# Homo sapiens Prothrombin (F2) (entries 1 to 160 of 321)

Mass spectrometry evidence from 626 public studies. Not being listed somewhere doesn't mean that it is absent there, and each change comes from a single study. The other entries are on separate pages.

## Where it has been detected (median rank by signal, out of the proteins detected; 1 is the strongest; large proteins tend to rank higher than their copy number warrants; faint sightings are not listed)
* vertebral bone	no. 11 of 360 (1 study)
* kidney perfusate	no. 15 of 310 (1 study)
* dentin	no. 11 of 120 (1 study)
* tooth dentine	no. 12 of 120 (1 study)
* urine	no. 31 of 700 (16 studies, middle half 22 to 44)
* aortic valve	no. 90 of 3800 (1 study)
* intervertebral disc	no. 56 of 1400 (1 study)
* platelet-rich fibrin	no. 22 of 180 (1 study)
* mural thrombus	no. 68 of 1700 (1 study)
* follicular fluid	no. 44 of 590 (2 studies, 35 to 53)
* pleura	no. 140 of 5500 (1 study)
* surgical drain fluid	no. 81 of 1700 (1 study)
* drain fluid	no. 80 of 1500 (1 study)
* infected red blood cells (Plasmodium falciparum with Homo sapiens)	no. 96 of 1900 (1 study)
* skeletal muscle interstitial fluid	no. 44 of 380 (1 study)
* skull bone marrow	no. 150 of 4300 (1 study)
* vitreous humor	no. 57 of 600 (4 studies, 35 to 160)
* wound fluid	no. 68 of 750 (1 study)
* synovial fluid	no. 47 of 310 (3 studies, 47 to 64)
* skull	no. 180 of 4200 (2 studies)
* jaw bone	no. 38 of 190 (1 study)
* amniotic fluid	no. 120 of 1700 (2 studies, 58 to 180)
* blood plasma	no. 51 of 310 (81 studies, middle half 42 to 61)
* aqueous humor	no. 77 of 700 (7 studies, 43 to 140)
* mammary gland	no. 91 of 950 (1 study)
* blood serum	no. 56 of 310 (38 studies, middle half 43 to 68)
* bronchoalveolar lavage fluid	no. 140 of 1800 (5 studies, 100 to 580)
* sonicate fluid	no. 140 of 1900 (2 studies, 50 to 230)
* blood plasma (Homo sapiens with Severe acute respiratory syndrome coronavirus 2)	no. 55 of 290 (1 study)
* lymph node perfusate	no. 120 of 1500 (1 study)
* intervertebral disc (Homo sapiens with Mycobacterium tuberculosis)	no. 120 of 1400 (1 study)
* cerebrospinal fluid	no. 86 of 680 (34 studies, middle half 56 to 120)
* uterine fluid	no. 170 of 2400 (1 study)
* thoracic aorta	no. 290 of 6800 (1 study)
* dental pulp	no. 110 of 870 (1 study)
* carotid artery	no. 170 of 2200 (1 study)
* blood	no. 120 of 950 (3 studies, 57 to 1700)
* cord blood plasma	no. 46 of 150 (1 study)
* synovial membrane	no. 330 of 7000 (1 study)
* seroma fluid	no. 58 of 210 (1 study)
* bronchoalveolar lavage fluid (Homo sapiens with Severe acute respiratory syndrome coronavirus 2)	no. 110 of 720 (1 study)
* craniopharyngioma	no. 250 of 3600 (1 study)
* articular cartilage	no. 250 of 3800 (2 studies, 120 to 380)
* femoral artery	no. 250 of 3600 (1 study)
* ovarian carcinoma	no. 280 of 4400 (1 study)
* paraganglioma	no. 260 of 3500 (1 study)
* coronary artery	no. 130 of 880 (1 study)
* kidney tubulointerstitium	no. 380 of 6800 (1 study)
* carotid atherosclerotic plaque	no. 260 of 3000 (2 studies, 130 to 390)
* exhaled breath condensate	no. 79 of 270 (1 study)
* gingival crevicular fluid (Homo sapiens with microbial community)	no. 240 of 2500 (1 study)
* gingival crevicular fluid	no. 140 of 880 (1 study)
* seminal vesicle	no. 210 of 1800 (1 study)
* kidney stone	no. 99 of 400 (1 study)
* tear fluid and conjunctival cells	no. 160 of 1100 (1 study)
* urinary bladder	no. 280 of 3100 (2 studies, 98 to 460)
* mitral valve	no. 220 of 1900 (2 studies, 130 to 310)
* dermis	no. 250 of 2300 (3 studies, 180 to 1100)
* cerebrospinal fluid (Homo sapiens with Streptococcus pneumoniae)	no. 68 of 160 (1 study)
* adrenal medulla	no. 270 of 2400 (1 study)
* right atrium	no. 400 of 5200 (2 studies, 360 to 440)
* bile	no. 250 of 2000 (2 studies, 200 to 290)
* abdominal aorta	no. 140 of 600 (1 study)
* decidua	no. 250 of 1900 (1 study)
* liver metastasis	no. 480 of 7000 (1 study)
* breast	no. 280 of 2300 (6 studies, 95 to 410)
* left atrium	no. 430 of 5300 (1 study)
* pancreatic tumor stroma	no. 270 of 1900 (1 study)
* nasal secretions	no. 240 of 1400 (1 study)
* left atrial appendage	no. 310 of 2200 (1 study)
* exhaled breath condensate (Homo sapiens with Mycobacterium tuberculosis)	no. 100 of 240 (1 study)
* anus	no. 350 of 2600 (1 study)
* skin	no. 380 of 2900 (13 studies, middle half 240 to 690)
* pancreatic tumor	no. 510 of 5100 (4 studies, 360 to 690)
* nasal mucosa	no. 350 of 2400 (2 studies, 340 to 360)
* municipal wastewater influent (microbial community with Homo sapiens)	no. 690 of 9000 (1 study)
* oral squamous cell carcinoma	no. 490 of 4600 (1 study)
* arterial media	no. 200 of 670 (1 study)
* thrombus	no. 320 of 1800 (2 studies, 110 to 540)
* colon submucosa/wall	no. 420 of 3000 (1 study)
* prostate tumor xenograft	no. 300 of 1500 (1 study)
* metastatic pancreatic ductal adenocarcinoma tumor	no. 660 of 7000 (1 study)
* uterosacral ligament	no. 250 of 870 (1 study)
* lung	no. 480 of 3100 (11 studies, middle half 260 to 1000)
* breast milk	no. 140 of 270 (2 studies, 44 to 240)
* adrenal gland	no. 700 of 6300 (3 studies, 660 to 780)
* subcutaneous adipose tissue	no. 510 of 3100 (4 studies, 200 to 610)
* melanoma	no. 720 of 6100 (2 studies, 690 to 750)
* tear fluid	no. 430 of 2100 (8 studies, middle half 220 to 480)
* prostate	no. 480 of 2500 (5 studies, 370 to 2800)
* naive T cells	no. 710 of 5400 (1 study)
* infrarenal aorta	no. 470 of 2300 (1 study)
* testis	no. 450 of 2000 (1 study)
* visceral adipose tissue	no. 480 of 2300 (3 studies, 120 to 830)
* thyroid	no. 450 of 1900 (3 studies, 300 to 540)
* saliva	no. 290 of 780 (6 studies, 130 to 350)
* ovarian tumor	no. 910 of 7300 (3 studies, 390 to 1100)
* head and neck squamous cell carcinoma tumor	no. 1000 of 9200 (1 study)
* colon mucosa	no. 660 of 3700 (4 studies, 530 to 840)
* muscle-tendon tissue	no. 590 of 3000 (1 study)
* meningioma	no. 450 of 1600 (2 studies, 210 to 690)
* placenta	no. 460 of 1600 (3 studies, 390 to 870)
* lymph node	no. 520 of 2000 (1 study)
* medulloblastoma	no. 1000 of 7700 (2 studies, 770 to 1300)
* intermediate monocytes	no. 750 of 4100 (1 study)
* meninges	no. 610 of 2800 (2 studies, 550 to 670)
* olfactory mucosa	no. 690 of 3300 (1 study)
* thyroid gland	no. 780 of 4100 (2 studies, 660 to 900)
* right atrial appendage	no. 760 of 3900 (1 study)
* occipital artery	no. 790 of 4200 (1 study)
* lung tumor	no. 930 of 5700 (4 studies, 270 to 1500)
* glomeruli	no. 770 of 3800 (2 studies, 580 to 950)
* pancreatic ductal adenocarcinoma xenograft (Homo sapiens with Mus musculus)	no. 660 of 2800 (1 study)
* glioblastoma	no. 560 of 2000 (4 studies, 330 to 810)
* colon	no. 860 of 4300 (7 studies, 140 to 1900)
* dermal interstitial fluid	no. 480 of 1300 (1 study)
* sural nerve	no. 420 of 920 (1 study)
* memory T cells	no. 1000 of 5500 (1 study)
* medulloblastoma tumor	no. 1300 of 8300 (1 study)
* intestine	no. 660 of 2200 (1 study)
* sputum	no. 380 of 700 (2 studies, 180 to 580)
* glioblastoma tumor	no. 810 of 3100 (1 study)
* Burkitt lymphoma tumor	no. 1000 of 4900 (1 study)
* ovary	no. 890 of 3600 (2 studies, 220 to 1600)
* colorectal tumor	no. 960 of 4000 (5 studies, 790 to 2100)
* cerebral thrombus	no. 350 of 530 (1 study)
* pancreatic stroma	no. 680 of 2000 (1 study)
* gingiva	no. 580 of 1400 (1 study)
* heart	no. 990 of 4200 (3 studies, 960 to 1400)
* liver	no. 1100 of 4700 (20 studies, middle half 790 to 1300)
* tumor interstitial fluid	no. 580 of 1400 (2 studies, 230 to 930)
* esophagus	no. 930 of 3400 (5 studies, 570 to 1100)
* placental villi	no. 920 of 3200 (1 study)
* trigeminal ganglion	no. 780 of 2300 (1 study)
* vertebra bone marrow	no. 1200 of 5400 (1 study)
* red blood cells	no. 440 of 710 (2 studies, 280 to 590)
* hepatocyte spheroids	no. 930 of 3200 (3 studies, 480 to 1600)
* placental villi (Homo sapiens with Zika virus)	no. 950 of 3200 (1 study)
* bile duct	no. 890 of 2800 (2 studies, 360 to 1400)
* high-grade glioma	no. 1000 of 3500 (2 studies, 670 to 1400)
* interventricular septum	no. 1300 of 5400 (1 study)
* temporal artery	no. 1200 of 4200 (1 study)
* tonsil	no. 1100 of 3600 (2 studies, 200 to 1900)
* kidney tubules	no. 1300 of 5000 (1 study)
* melanoma tumor	no. 950 of 2700 (1 study)
* glomerulus	no. 790 of 1900 (3 studies, 400 to 2200)
* ileum	no. 1100 of 3500 (1 study)
* pelvis	no. 1400 of 5400 (1 study)
* left ventricle	no. 1300 of 5000 (5 studies, 740 to 1800)
* pancreatic neuroendocrine neoplasm	no. 1600 of 7000 (1 study)
* outer annulus fibrosus	no. 760 of 1500 (1 study)
* primary hepatocytes	no. 1400 of 5400 (2 studies, 1400 to 1500)
* pelvis bone marrow	no. 1500 of 5500 (1 study)
* appendix	no. 900 of 2000 (1 study)
* left ventricle myocardium	no. 1000 of 2700 (3 studies, 340 to 1500)
* epithelium overlying fibroblastic foci	no. 1000 of 2500 (1 study)
* pancreatic tumor epithelium	no. 1200 of 3200 (1 study)
* breast tumor	no. 1200 of 3700 (8 studies, middle half 860 to 1600)
* anterior lens capsule	no. 1500 of 5500 (1 study)
* brain	no. 1600 of 5700 (2 studies, 1200 to 1900)